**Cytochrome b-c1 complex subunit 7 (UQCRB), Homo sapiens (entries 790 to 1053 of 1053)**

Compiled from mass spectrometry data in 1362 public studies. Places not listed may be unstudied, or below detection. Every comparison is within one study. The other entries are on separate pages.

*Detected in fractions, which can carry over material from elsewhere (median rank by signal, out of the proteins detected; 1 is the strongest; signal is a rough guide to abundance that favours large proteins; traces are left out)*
* K562 cells, mitochondria insoluble fraction — #81 of 2700 (1 study)
* HCT116 cells, mitochondria — #89 of 1900 (2 studies, 57 to 120)
* P493-6 cells, membranes — #120 of 2700 (1 study)
* SK-N-AS cells, plasma membrane — #160 of 4400 (1 study)
* HAP1 cells, mitochondria — #130 of 2700 (1 study)
* skeletal muscle, mitochondria-enriched fraction — #86 of 1100 (1 study)
* NCI-H358 tumoroids, extracellular matrix extract — #130 of 2500 (1 study)
* induced pluripotent stem cells, mitochondria-enriched membranes — #170 of 3300 (1 study)
* SHEP21N cells, membranes — #180 of 3200 (1 study)
* HEK293T cells, mitochondria — #170 of 2800 (3 studies, 43 to 210)
* brain, extracellular matrix — #110 of 1200 (1 study)
* MCF7 cells, membrane and organelle fraction — #150 of 1800 (1 study)
* kidney tubulointerstitium, cellular fraction — #160 of 2000 (1 study)
* fibroblasts, mitochondria-enriched membranes — #200 of 3100 (1 study)
* MCF-12F cells, mitochondria — #180 of 2100 (1 study)
* MDA-MB-231 cells, mitochondria — #180 of 2100 (1 study)
* retina, RIPA buffer extract — #270 of 4600 (1 study)
* K562 cells, mitochondria soluble fraction — #190 of 2200 (1 study)
* IMR-5 cells, plasma membrane — #270 of 4500 (1 study)
* Kelly cells, plasma membrane — #240 of 3400 (1 study)
* T47D cells, mitochondria — #190 of 2100 (1 study)
* glomerulus, cellular fraction — #210 of 2300 (1 study)
* cerebral cortex, synaptoneurosomes — #350 of 5400 (1 study)
* hippocampus, RIPA buffer extract — #320 of 4200 (1 study)
* SK-N-BE(2)-C cells, plasma membrane — #370 of 4900 (1 study)
* skin, amyloid fibril extract — #230 of 1900 (1 study)
* A549 cells, nucleus — #210 of 1500 (1 study)
* HEK293 cells, mitochondria — #330 of 3100 (6 studies, 100 to 710)
* substantia nigra, neuromelanin granules — #250 of 1800 (1 study)
* umbilical vein endothelial cells, mitochondria — #330 of 2900 (1 study)
* blood plasma, depleted of abundant proteins — #360 of 3500 (2 studies, 140 to 590)
* U2OS cells, nucleus — #250 of 1600 (1 study)
* fetal cortex cerebroids, soluble ECM fraction — #330 of 2800 (1 study)
* HEK293 cells, nucleoplasm — #440 of 3400 (1 study)
* liver, low-speed pellet — #470 of 3600 (1 study)
* 16HBE14o- cells, microvesicles — #510 of 3800 (1 study)
* substantia nigra, synaptosomes — #280 of 1100 (1 study)
* NCCIT cells, membranes — #500 of 3400 (1 study)
* SH-SY5Y cells, plasma membrane — #590 of 4600 (1 study)
* cerebral cortex, microvessels — #680 of 6100 (1 study)
* dermal fibroblasts, extracellular matrix — #340 of 1400 (1 study)
* DOK cells, migrasomes — #430 of 2300 (1 study)
* liver, microsomes — #580 of 3800 (1 study)
* HCT116 cells, membranes — #550 of 3100 (2 studies, 250 to 850)
* PC-3 cells, membranes — #690 of 4600 (1 study)
* retinal pigment epithelium, mitochondria-enriched fraction — #660 of 4100 (1 study)
* BLaER1 cells, chromatin — #720 of 4800 (1 study)
* IMR-90 cells, soluble fraction — #870 of 7100 (1 study)
* NLF cells, plasma membrane — #700 of 4300 (1 study)
* U2OS cells, chromatin — #610 of 3100 (1 study)
* brain white matter, myelin — #760 of 4600 (1 study)
* NGP cells, plasma membrane — #900 of 5500 (1 study)
* lung adenocarcinoma cell lines, membranes — #570 of 2200 (1 study)
* NBL-S cells, plasma membrane — #850 of 4800 (1 study)
* HEK293F cells, microsomes — #730 of 3500 (1 study)
* U2OS cells, mitochondria — #570 of 2100 (1 study)
* HEK293 cells, exported nanoparticle-condensate complexes — #630 of 2500 (1 study)
* HEK293 cells, soluble fraction — #840 of 4300 (1 study)
* HL-60 cells, nucleus — #550 of 1900 (1 study)
* MOLM-13 cells, mitochondria — #600 of 2100 (1 study)
* MDA-MB-231 cells, nucleus — #910 of 4600 (1 study)
* angular gyrus, sarkosyl-insoluble fraction — #1200 of 7500 (1 study)
* K562 cells, lysosomes — #900 of 3700 (1 study)
* Caco-2 cells, membranes — #770 of 2600 (1 study)
* SH-SY5Y cells, mitochondria — #820 of 3000 (1 study)
* spinal cord, synaptoneurosomes — #1100 of 5500 (1 study)
* kidney organoids, cellular fraction — #1000 of 4100 (1 study)
* engineered vascular tissue, soluble extract — #1500 of 8100 (1 study)
* iPSC-derived cardiac fibroblast matrix, decellularized extracellular matrix — #1300 of 5700 (1 study)
* LAPC-4 cells, extracellular vesicles — #1300 of 5600 (1 study)
* MDA-MB-231 cells, membranes — #1100 of 4300 (1 study)
* kidney organoids, extracellular matrix — #1000 of 3500 (1 study)
* fibroblasts, organelles — #1500 of 6700 (1 study)
* fibroblasts, organelles (Homo sapiens with Murine respirovirus) — #1500 of 6700 (1 study)
* 16HBE14o- cells, microvesicles (Homo sapiens with Mycobacteroides abscessus) — #1200 of 4500 (1 study)
* foreskin fibroblasts, cytoplasm — #1600 of 5900 (1 study)
* IMR-90 cells, insoluble fraction — #1800 of 7300 (1 study)
* HEK293F cells, nucleus — #1500 of 5100 (1 study)
* fibroblasts, nucleus — #1800 of 6600 (1 study)
* fibroblasts, nucleus (Homo sapiens with Murine respirovirus) — #1900 of 6600 (1 study)

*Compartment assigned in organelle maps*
* mitochondrion — NCI-H1568 cells, NCI-H1975 cells, NCI-H2009 cells, NCI-H727 cells, Flp-In 293 cells, MRC-5 cells, fibroblasts, U2OS cells, liver, HEK293 cells, THP-1 cells, iNeurons, iPSC-CMs, A549 cells

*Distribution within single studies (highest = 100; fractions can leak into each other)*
* HCC1419 cells 100, MCF7 cells 73, T47D cells 63, CAL-51 cells 53, down to HCC38 cells 41
* hepatocytes 100, Kupffer cells 62, liver sinusoidal endothelial cells 18, hepatic stellate cells 10
* HL-60 cells 100, MOLM-13 cells 95, SIG-M5 cells 86, MV4-11 cells 85, down to U-937 cells 23
* TT cells 100, SU.86.86 cells 78, KYSE-270 cells 53, COR-L24 cells 19
* fractions of trophectoderm stem cells: nanovesicles 100, extracellular vesicles 38
* CAL-33 cells 100, SK-N-AS cells 69, HEK293T cells 65, Jurkat cells 40
* HuH-1 cells 100, HepG2 cells 100, HLE cells 98, PH5CH hepatocytes 92, down to Hep3B cells 24
* MCF7 cells 100, K562 cells 72, BLM cells 70, NCI-H2030 cells 69, down to Jurkat cells 29
* AsPC-1 cells 100, SW1990 cells 79, PANC-1 cells 57, HPAC cells 43, down to Panc 10.05 cells 17
* HuH-1 cells 100, HepG2 cells 99, HLE cells 98, PH5CH cells 91, down to Hep3B cells 23
* NCI-H1437 cells culture medium 100, NCI-H1975 cells culture medium 35, NCI-H23 cells culture medium 21
* KURAMOCHI cells 100, JHOC-5 cells 57, A2780 cells 47, CaOV3 cells 46, down to SK-OV-3 cells 31
* MCF10A cells 100, BT-549 cells 41, MDA-MB-231 cells 17
* fractions of HEK293T cells: REEP5-positive ER membrane vesicles 100, whole 99, microsomes 39
* fractions of HEK293T cells: whole 100, SEC61b-positive ER membrane vesicles 59, microsomes 38
* fractions of MDA-MB-231 cells: motile vesicles 100, blebbisomes 83, large extracellular vesicles 31, small extracellular vesicles 1

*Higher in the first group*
* human A375 melanoma cells | CR-1-31-B (10 nM, 36 h) vs DMSO | 1.6-fold (n=4)
* primary human brain astrocytes cultured from healthy cortical tissue | SARS-CoV-2 infection vs mock | 1.3-fold (n=3)
* primary human brain astrocytes cultured from healthy cortical tissue | HIV-1 and SARS-CoV-2 co-infection vs mock | 1.4-fold (n=3)
* chromatin fraction of human BLaER1 cells | 24 h after induction vs uninduced, both DMSO vehicle | 2.2-fold (n=3)
* human bone marrow-derived mesenchymal stromal cells expanded in culture | adipogenic differentiation (14 days) vs undifferentiated | 2.2-fold (n=5)
* chronically stimulated human primary CD8+ T cells expanded in culture | TWS119 (7 µmol/L) vs DMSO | 1.8-fold (n=3)
* colorectal cancer patient-derived organoid cells expanded in culture | interferon gamma (600 ng/ml, 48 h) vs DMSO vehicle control | 1.4-fold (n=3)
* 10-week cortical organoids differentiated from human induced pluripotent stem cells vs human induced pluripotent stem cells (UCLiOO017-A-1 line) | cortical organoids (IDMA medium) vs undifferentiated iPSCs | 2-fold (n=3)
* 10-week cortical organoids differentiated from human induced pluripotent stem cells vs human induced pluripotent stem cells (UCLiOO017-A-1 line) | cortical organoids (BrainPhys medium) vs undifferentiated iPSCs | 3.3-fold (n=3)
* human neocortex-derived neuroepithelial stem cell cultures | 120 days of differentiation vs undifferentiated stem cells | 2.7-fold (n=2)
* adipocytes differentiated in culture from stromal vascular fraction cells of human subcutaneous adipose tissue | rosiglitazone vs solvent control | 2.2-fold (n=7)
* patient-derived GNS166 glioma stem cells cultured as adherent neural stem cell cultures | 5 µM FRB44 vs untreated | 1.6-fold (n=4)
* human GSC456 glioblastoma stem cells | YRDC knockdown vs control knockdown, both in high threonine medium | 1.7-fold (n=4)
* human HAP1 cells | NUP58 hypomorphic mutant clones vs empty vector control, both early passage | 1.4-fold (n=3)
* human HCT116 colorectal cancer cells | BRG1 knockout after 8 months vs early time point | 1.9-fold (n=2)
* human HEK293 cells | AOX expression in COX6B1 knockout vs COX6B1 knockout | 1.8-fold (n=3)
* human HFF-1 foreskin fibroblasts | HCMV infection (72 h) vs mock, in ZAP knockout cells | 1.5-fold (n=4)
* human HMC3 microglial cells | narciclasine (24 h) vs DMSO | 1.8-fold (n=3)
* human HMC3 microglial cells | Torin2 (24 h) vs DMSO | 1.9-fold (n=3)
* human HT-1080 fibrosarcoma cells | RSL3 vs vehicle (DMSO) | 1.4-fold (n=3)
* human HT29 colorectal cancer cells | PHD2 and GSTP1 double knockout vs control | 1.9-fold (n=3)
* human imBMEP-A immortalized bone marrow erythroid progenitor cells | day 7 vs day 0 of differentiation | 2.4-fold (n=8)
* proliferative early-passage human IMR90 lung fibroblasts | Inflachromene (5 days) vs untreated | 2.4-fold (n=3)
* induced hepatocytes differentiated from human iPSCs in culture vs human induced pluripotent stem cells | induced hepatocytes vs iPSCs, both control | 1.6-fold (n=5)
* human hiPSC-derived Ngn2-induced neurons vs human hiPSCs | Ngn2-induced neurons (18 days) vs hiPSCs | 2-fold (n=2)
* H9 human embryonic stem cells differentiating into induced neurons by NGN2 induction | day 8 vs day 0 of neuronal differentiation | 2.8-fold (n=2)
* H9 human embryonic stem cells differentiating into induced neurons by NGN2 induction | day 10 vs day 0 of neuronal differentiation | 4.1-fold (n=2)
* human iPSC-derived cells carrying doxycycline-inducible NGN2, cultured feeder-free | day 14 of neuronal induction vs undifferentiated iPSCs | 1.7-fold (n=3)
* human iPSC-derived cardiomyocytes | day 60 vs day 5 of maturation, wild type | 2.8-fold (n=3)
* human NGN3-inducible iPSC-derived neurons (NGN3m line) differentiated in culture | day 5 vs day 3 of doxycycline-induced NGN3 differentiation | 1.6-fold (n=3)
* human Ff-I01 iPSCs differentiated into hepatocyte-like cells in 2D culture | day 7 of differentiation vs day 0 iPSCs | 1.4-fold (n=3)
* human Ff-I01 iPSCs differentiated into hepatocyte-like cells in 2D culture | day 11 of differentiation vs day 0 iPSCs | 1.5-fold (n=3)
* human Ff-I01 iPSCs differentiated into hepatocyte-like cells in 2D culture | day 13 of differentiation vs day 0 iPSCs | 2.1-fold (n=3)
* human Ff-I01 iPSCs differentiated into hepatocyte-like cells in 2D culture | day 17 of differentiation vs day 0 iPSCs | 3.8-fold (n=2)
* human Ff-I01 iPSCs differentiated into hepatocyte-like cells in 2D culture | day 21 of differentiation vs day 0 iPSCs | 2.7-fold (n=3)
* human jejunal enteroids derived from adult stem cells | basal-out suspension culture vs Matrigel culture, both in differentiation medium for 6 days | 1.6-fold (n=4)
* human jejunal enteroids derived from adult stem cells | apical-out suspension culture vs Matrigel culture, both in differentiation medium for 6 days | 1.7-fold (n=4)
* human K562 cells with SNORD98 gene inactivated | PMA vs untreated, in SNORD98-inactivated cells | 1.7-fold (n=4)
* human K562 cells with SNORD91A gene inactivated | PMA vs untreated, in SNORD91A-inactivated cells | 1.7-fold (n=4)
* immortalized human KM155C25 skeletal muscle satellite cells | differentiation day 3 (72 h) vs proliferating myoblasts (day -1) | 1.3-fold (n=3)
* immortalized human KM155C25 skeletal muscle satellite cells | differentiation day 4 (96 h) vs proliferating myoblasts (day -1) | 1.4-fold (n=3)
* fresh-frozen tumour tissue from patients with liver or bile duct cancers | hepatocellular carcinoma vs intrahepatic cholangiocarcinoma on normal liver | 1.9-fold (n=6)
* airway cells laser-microdissected from human lung tissue sections | fibrotic uninvolved airways vs non-fibrotic control airways | 1.9-fold (n=6)
* airway cells laser-microdissected from human lung tissue sections | fibrotic honeycomb airways vs non-fibrotic control airways | 2-fold (n=6)
* human MDA-MB-231BR breast cancer cells | Plasmax vs DMEM culture medium | quantified only in Plasmax (n=3)
* WHO grade I meningioma tumour tissue from patients | formalin-fixed paraffin-embedded vs fresh frozen preservation | 2.6-fold (n=8)
* human MIA PaCa-2 pancreatic cancer cells | JPH203 vs untreated | 1.4-fold (n=3)
* primary human myotubes differentiated in culture from skeletal muscle myoblasts in serum-free medium | day 10 vs day 1 of differentiation, with IGF1 | 1.5-fold (n=4)
* human NB1 neuroblastoma cells | ALKAL2 with lorlatinib vs ALKAL2 alone, 24 h | 1.3-fold (n=2)
* pancreatic cells differentiated in vitro from human embryonic stem cell line HUES8 | day 59 duct-like organoids vs day 13 pancreatic progenitors | 1.9-fold (n=3)
* human PaTu-8902 pancreatic cancer cells | 500 nM brequinar (7 days) vs DMSO | 1.5-fold (n=3)
* human PaTu-8902 pancreatic cancer cells | 5 uM brequinar (7 days) vs DMSO | 1.4-fold (n=3)
* human PC-3 prostate cancer cells | long-term zinc treatment vs untreated | 1.7-fold (n=3)
* in vitro differentiated human SGBS adipocytes | rosiglitazone vs DMSO (8 days) | 1.6-fold (n=3)
* in vitro differentiated human SGBS adipocytes | 10 µM TBBPS vs DMSO (8 days) | 2.3-fold (n=4)
* in vitro differentiated human SGBS adipocytes | 10 µM TCBPS vs DMSO (8 days) | 2.1-fold (n=4)
* human SH-SY5Y neuroblastoma cells | differentiated vs undifferentiated, wild type | 1.9-fold (n=3)
* human SH-SY5Y neuroblastoma cells | retinoic acid then retinoic acid plus TPA in 3% FBS for 6 days vs undifferentiated | 1.5-fold (n=3)
* vastus lateralis skeletal muscle of adult men | long-term endurance training vs untrained, in men | 1.4-fold (n=9)
* patient-derived SU-DIPGXIII diffuse midline glioma cells | FB23-2 (8 µM, 24 h) vs DMSO | 2.2-fold (n=3)
* human SW620 colorectal cancer cells | oxaliplatin vs untreated, both with OGT knockdown | 2.2-fold (n=3)
* intact dorsal forebrain-enriched telencephalic organoids grown from human H9 embryonic stem cells | day 60 vs day 40 | 1.3-fold (n=3)
* PMA-differentiated human THP-1 macrophages | MVA infection (12 h) vs mock-infected (12 h) | 1.4-fold (n=2)
* PMA-differentiated human THP-1 macrophages | MVA infection with cytosine arabinoside (12 h) vs mock-infected (12 h) | 1.3-fold (n=2)
* PMA-differentiated human THP-1 macrophages vs human THP-1 cells | PMA-differentiated M0 macrophages vs undifferentiated THP-1 monocytes | 2.9-fold (n=3)
* human U251 glioblastoma cells under continuous temozolomide treatment | temozolomide for 6 days vs untreated | 2-fold (n=5)
* human U251 glioblastoma cells under continuous temozolomide treatment | temozolomide for 10 days vs untreated | 1.5-fold (n=5)
* tissue-engineered human veins | reconditioning with whole blood vs decellularized | 2.7-fold (n=15)

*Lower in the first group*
* human A375 melanoma cells | TYW2 knockout vs wild type | 1.9-fold (n=6)
* human A375 melanoma cells | riboflavin-deficient vs 1 µM riboflavin medium, 144 h | 1.6-fold (n=5)
* human acute myeloid leukaemia cells | TGS1 knockdown vs control shRNA | 1.8-fold (n=3)
* primary B cells isolated from human peripheral blood and cultured | EBV infection (2 days) vs uninfected | 1.3-fold (n=3)
* primary B cells isolated from human peripheral blood and cultured | EBV infection (4 days) vs uninfected | 1.8-fold (n=3)
* primary B cells isolated from human peripheral blood and cultured | EBV infection (7 days) vs uninfected | 1.9-fold (n=3)
* primary B cells isolated from human peripheral blood and cultured | EBV infection (14 days) vs uninfected | 1.7-fold (n=3)
* primary B cells isolated from human peripheral blood and cultured | EBV infection (28 days) vs uninfected | 1.5-fold (n=3)
* human BT-549 breast cancer cells vs human MCF-10A breast epithelial cells | BT-549 triple-negative breast cancer cells vs non-tumorigenic MCF-10A cells | 2.4-fold (n=9)
* cultured human cancer cells | IMT1 (48 h) vs untreated | 1.9-fold (n=5)
* cultured human cancer cells | IMT1 (96 h) vs untreated | 2.9-fold (n=5)
* brain microvessels isolated from post-mortem human cortex | development group (neonates and infants) vs children and adults | 1.7-fold (n=10)
* human cerebral organoids derived from stem cells | day 25 vs day 0 of differentiation | 1.4-fold (n=4)
* human cerebral organoids derived from stem cells | day 43 vs day 0 of differentiation | 1.6-fold (n=4)
* human cerebral organoids derived from stem cells | day 70 vs day 0 of differentiation | 1.9-fold (n=4)
* human cerebral organoids derived from stem cells | day 120 vs day 0 of differentiation | 1.8-fold (n=4)
* colon tissue from colorectal cancer patients | colorectal cancer tumor vs adjacent normal tissue | 1.6-fold (n=45)
* colorectal carcinoma tissue vs colorectal adenoma tissue | colorectal cancer vs adenoma | 1.6-fold (n=30)
* human DU145 prostate cancer cells | GC7 vs untreated | 1.5-fold (n=3)
* embryoid bodies differentiated from human hi12 iPSCs vs human hi12 induced pluripotent stem cells | embryoid bodies vs iPSCs | 1.6-fold (n=3)
* human HAP1 cells | USP18 knockout vs wild type, both treated with IFN | 1.9-fold (n=3)
* human Flp-In T-REx HEK293 cells inducibly expressing V5-FLAG-tagged GCase or empty vector | E326K GCase overexpression vs empty vector | 1.4-fold (n=2)
* human HEK293 Flp-In T-REx cells | ATP5MG-tFT expression vs no fusion protein | 1.5-fold (n=4)
* mitochondria isolated from human HEK293 cells | GTPBP8 knockout vs wild type | 13-fold (n=3)
* human HEK293 cells | COX6B1 knockout vs wild type | 1.9-fold (n=3)
* human HEK293 cells | ATP5F1B knockout vs wild type | 2.3-fold (n=3)
* AIFM1 complex size-exclusion fractions (100-200 kDa) of lysates from human HEK293T cells | AIFM1 knockout vs wild type | quantified only in Wild type (n=4)
* hepatic progenitor cells (day 9 of differentiation) derived from human embryonic stem cells | HNF4A DNA-binding domain deletion vs wild type, at day 9 | 1.6-fold (n=4)
* immature hepatocytes (day 16 of differentiation) derived from human embryonic stem cells | HNF4A DNA-binding domain deletion vs wild type, at day 16 | 1.7-fold (n=4)
* human HepG2 cells | PRMT6 knockout vs none, both in JMJD5 knockout cells | 2.2-fold (n=3)
* human HT-1080 fibrosarcoma cells | elesclomol with CuCl2 vs vehicle (DMSO) | 1.4-fold (n=3)
* human NGN3-inducible iPSC-derived neurons (NGN3m line) differentiated in culture | day 3 vs day 0 of doxycycline-induced NGN3 differentiation | 1.5-fold (n=3)
* human Ff-I01 iPSCs differentiated into hepatocyte-like cells in 2D culture | day 4 of differentiation vs day 0 iPSCs | 1.4-fold (n=2)
* lysosomes isolated by Lyso-IP from human K562 CRISPRi cells (total lysosomal extract) | MYLIP knockdown vs non-targeting control | 1.3-fold (n=3)
* human K562 cells stably transduced with a lentiviral vector | LIN28A overexpression vs empty vector | 1.4-fold (n=3)
* kidney organoids differentiated from human induced pluripotent stem cells | day 34 vs day 22 of differentiation | 1.6-fold (n=3)
* human LNCaP prostate cancer cells grown as 3D organoids in matrix | apalutamide-resistant vs parental | 1.8-fold (n=4)
* human LNCaP prostate cancer cells vs human RWPE-1 benign prostate epithelial cells | LNCaP prostate cancer cells vs benign RWPE-1 cells, both in MEM | 1.8-fold (n=3)
* membrane proteins from human lung adenocarcinoma cell lines | CL1-5 cell line vs CL1-0 cell line | 1.9-fold (n=3)
* human MCF-7 breast cancer cells FACS-sorted from 3D spheroids | co-culture with neural progenitor cells vs spheroids alone | 1.7-fold (n=4)
* human MCF7 breast cancer cells | long-term estrogen-deprived (LTED) vs parental, both serum-starved and unstimulated | 1.9-fold (n=3)
* human MCF7 breast cancer cells | long-term estrogen-deprived (LTED) cells in their own estrogen-free medium vs parental cells in normal medium | 1.8-fold (n=3)
* human MCF7 breast cancer cells | long-term estrogen deprivation vs parental regular medium | 2.2-fold (n=3)
* human MDA-MB-231 triple-negative breast cancer cells | TR-57 (150 nM, 48 h) vs DMSO vehicle | 2.6-fold (n=11)
* human MDA-MB-231 breast cancer cells vs human MCF-10A breast epithelial cells | MDA-MB-231 triple-negative breast cancer cells vs non-tumorigenic MCF-10A cells | 5.5-fold (n=9)
* human MIA PaCa-2 pancreatic cancer cells | hydroxychloroquine vs water control | 1.6-fold (n=3)
* human PC3 prostate cancer cells vs human RWPE-1 benign prostate epithelial cells | PC3 prostate cancer cells vs benign RWPE-1 cells, both in MEM | 1.5-fold (n=3)
* human induced pluripotent stem cell-derived retinal pigment epithelium monolayers | 48 h after enzymatic dissociation vs undissociated monolayer | 1.4-fold (n=3)
* full-thickness skin biopsies from leg wounds of healthy older adults | 2 days after wounding vs 1 day after wounding | 2.3-fold (n=14)
* full-thickness skin biopsies from leg wounds of healthy older adults | 7 days after wounding vs 1 day after wounding | 2-fold (n=14)
* human wild-type THP-1 cells | PMA (24 h) vs untreated | 2.7-fold (n=4)
* human U251 glioblastoma cells under continuous temozolomide treatment | temozolomide for 21 days vs untreated | 1.9-fold (n=5)

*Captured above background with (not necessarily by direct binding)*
* anti-FLAG pull-downs from human 293 cells transfected with FLAG-AK2 vs anti-FLAG pull-downs from human 293 cells transfected with empty vector | FLAG-AK2 pull-down vs empty vector pull-down, both SDA crosslinked in cells | 3-fold (n=3)
* anti-GFP pull-downs from human ERCC1-deficient cells expressing GFP constructs | GFP-ERCC1 R156W pull-down vs GFP alone, after UV | 2.4-fold (n=4)
* anti-FLAG pull-downs from human cultured cells | COX4-Flag pull-down vs COA7 knockout control | 9.4-fold (n=3)
* anti-FLAG pull-downs from human cultured cells | TMEM126A-Flag pull-down vs wild-type control, digitonin | 16-fold (n=3)
* streptavidin pull-downs of mitochondrial fractions from human cultured cells expressing TurboID (BF) fusions | NDUFA9 pull-down vs mitochondrial-targeted control, empty vector, DMSO | 5.2-fold (n=3)
* streptavidin pull-downs of mitochondrial fractions from human cultured cells expressing TurboID (BF) fusions | ATP5A pull-down vs mitochondrial-targeted control, empty vector, DMSO | 2.2-fold (n=3)
* GFP-Trap pull-downs from the membranous fraction of human Hap1 cells | STG-p62 pull-down vs p62 knockout pull-down | 3.2-fold (n=3)
* GFP-Trap pull-downs from human HEK-293 T-REx Flp-In cells | GFP-METTL9 pull-down vs GFP alone | 4.4-fold (n=3)
* anti-FLAG pull-downs from human HEK293 cells | FLAG-SFXN4 pull-down vs control pull-down | 5.1-fold (n=3)
* anti-FLAG pull-downs from human HEK293 cells | COX4-FLAG pull-down vs untagged control | 12-fold (n=3)
* anti-Drp1 nanotrap and GFP-Trap pull-downs from soluble lysates of human HEK293 cells | Drp1 nanotrap D63 pull-down vs GFP-Trap control | 2.8-fold (n=3)
* anti-Drp1 nanotrap and GFP-Trap pull-downs from soluble lysates of human HEK293 cells | Drp1 nanotrap D7 pull-down vs GFP-Trap control | 3-fold (n=3)
* anti-FLAG pull-downs from human HEK293T cells | NDUFAB1-FLAG pull-down vs wild-type control pull-down | 3.4-fold (n=3)
* APEX proximity-labelling pull-downs from human HEK293T cells | APEX-p62 pull-down vs APEX alone | 2.7-fold (n=5)
* anti-FLAG pull-downs from human HEK293T cells co-expressing PLD3 and FICD | PLD3-FLAG pull-down vs untagged PLD3 control | quantified only in PLD3-FLAG bait (n=3)
* anti-His pull-downs from human HEK293T Flp-In T-REx cells after DSP cross-linking and digitonin lysis | AFG3L2-His pull-down vs cells without His-tagged bait | 16-fold (n=4)
* anti-His pull-downs from human HEK293T Flp-In T-REx cells after DSP cross-linking and digitonin lysis | AFG3L2 E408Q-His pull-down vs cells without His-tagged bait | 9-fold (n=4)
* human Group 3 medulloblastoma cells | NDP52 IP vs control IP, both irradiated | 3.8-fold (n=3)
* streptavidin pull-downs from human cells with doxycycline-induced NRAS Q61R expression after 14 days of senescence induction | 673A-Ald probe pull-down vs DMSO no-probe control | quantified only in 673A-Ald probe (n=4)

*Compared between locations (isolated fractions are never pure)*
* Homo sapiens | primary adipocytes vs stromal vascular fraction | 1.9-fold higher (n=7)
* extracellular vesicles isolated by density gradient from postmortem brain tissue of individuals with Alzheimer's disease | density fraction 4 (endo-lysosomal-enriched EVs) vs fraction 1 (plasma membrane-enriched EVs) | 3-fold higher (n=8)
* extracellular vesicles isolated by density gradient from postmortem brain tissue of individuals with Alzheimer's disease | density fraction 7 (mitochondria-enriched EVs) vs fraction 4 (endo-lysosomal-enriched EVs) | 12-fold higher (n=8)
* extracellular vesicles isolated by density gradient from postmortem brain tissue of individuals with Alzheimer's disease | density fraction 8 vs fraction 1 | 59-fold higher (n=5)
* Homo sapiens CD4+ T cells | membrane/organelle fraction vs cytosol, resting cells | 7.2-fold higher (n=3)
* Homo sapiens | CD8+ T cells vs B cells | 3.4-fold lower (n=4)
* cortical brain tissue of healthy adult humans | isolated cerebral vessels vs bulk cortical tissue | 4.3-fold higher (n=4)
* Homo sapiens foreskin fibroblasts | nuclear vs cytoplasmic fraction, mock-infected | 1.7-fold lower (n=3)
* Homo sapiens HEK293F cells | nuclear fraction vs cytoplasmic fraction | 7.4-fold higher (n=4)
* human HEK293T cells expressing cleavable epitope-tagged REEP5 | microsomes vs cell lysate | 2.5-fold lower (n=3)
* human HEK293T cells expressing cleavable epitope-tagged SEC61b | microsomes vs cell lysate | 2.7-fold lower (n=3)
* Homo sapiens | hepatic stellate cells vs hepatocytes | 7.5-fold lower (n=3)
* Homo sapiens | Huh-7 Lunet hepatoma cells vs HEK293 cells | 1.5-fold lower (n=4)
* Homo sapiens | KURAMOCHI vs OVSAHO cells | 2.1-fold higher (n=6)
* Homo sapiens | KURAMOCHI vs NIHOVCAR3 cells | 2.5-fold higher (n=6)
* Homo sapiens | KURAMOCHI vs CAOV3 cells | 2-fold higher (n=6)
* Homo sapiens | liver sinusoidal endothelial cells vs hepatocytes | 5.5-fold lower (n=3)
* Homo sapiens | MCF-7 vs HEK293 cells | 2.9-fold higher (n=3)
* extracellular vesicles from human MDA-MB-231 breast cancer cells | MoVes vs small EVs | 390-fold higher (n=3)
* Homo sapiens | hSYN1::dTomato+ neurons vs SOX2::EGFP+ progenitors at day 60 | 1.3-fold higher (n=3)
* Homo sapiens | hSYN1::dTomato+ neurons vs SOX2::EGFP+ progenitors at day 90 | 1.4-fold higher (n=3)
* Homo sapiens | stroma vs tumor epithelium | 3.7-fold lower (n=15)
* Homo sapiens | PC3 vs 22RV1 cells, both vehicle controls in full medium | quantified only in 22RV1 control (n=2)
* Homo sapiens | skull vs pelvis | 1.6-fold higher (n=15)
* Homo sapiens trophectoderm stem cells | extracellular vesicles vs whole cell lysate | 1.9-fold lower (n=6)
* Homo sapiens | type 2 vs type 1 fibres, before training | 1.9-fold lower (n=4)
* Homo sapiens | whole adipose tissue vs stromal vascular fraction | 1.8-fold higher (n=7)
* laser-microdissected formalin-fixed post-mortem human brain tissue | white matter vs cortex in control brain | 2.1-fold lower (n=3)